## Kinesin motor domain-containing protein (CELE_T28C6.7) in Caenorhabditis elegans

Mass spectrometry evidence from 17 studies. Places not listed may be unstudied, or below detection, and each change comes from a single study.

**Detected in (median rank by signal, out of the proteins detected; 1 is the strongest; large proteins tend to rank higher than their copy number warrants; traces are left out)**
- young adult [rank 910 of 5200 (2 studies, 760 to 1100)]
- intestine [rank 1300 of 2100 (1 study)]
- whole organism [rank 2000 of 4800 (4 studies, 1000 to 3400)]
- whole animal [rank 2400 of 5000 (3 studies, 2200 to 3100)]
- whole body [rank 2800 of 5100 (3 studies, 1700 to 3600)]

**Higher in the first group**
- insoluble protein aggregates from Caenorhabditis elegans; day 6 vs day 0, wild type: 5.2x (n=3)
- soluble fraction of lysate from non-synchronized hsp-17 deletion Caenorhabditis elegans heated at 37 °C; added Hsp17 vs no added chaperone: 1.9x (n=4)
- soluble fraction of lysate from non-synchronized hsp-17 deletion Caenorhabditis elegans heated at 37 °C; added Sip1 vs no added chaperone: 1.6x (n=4)
- whole adult C. elegans worms; day 15 vs day 1 of adulthood, wild type: 3.1x (n=4)

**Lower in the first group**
- whole adult Caenorhabditis elegans worms fed E. coli HT115; adult day 12 vs adult day 2, both control RNAi: 1.8x (n=5)

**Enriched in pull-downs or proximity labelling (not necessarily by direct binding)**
- streptavidin pull-downs of biotinylated proteins from whole Caenorhabditis elegans animals; DAF-16::TurboID pull-down vs control line pull-down, wild-type background: 35x (n=3)
- streptavidin pull-downs of biotinylated proteins from whole Caenorhabditis elegans animals; DAF-16::TurboID pull-down in daf-2(e1370) vs control line pull-down: 40x (n=3)
- TurboID proximity-labelling pull-downs from adult Caenorhabditis elegans; TurboID::NPP-14 pull-down vs TurboID::PIE-1 3'UTR control: 4.8x (n=3)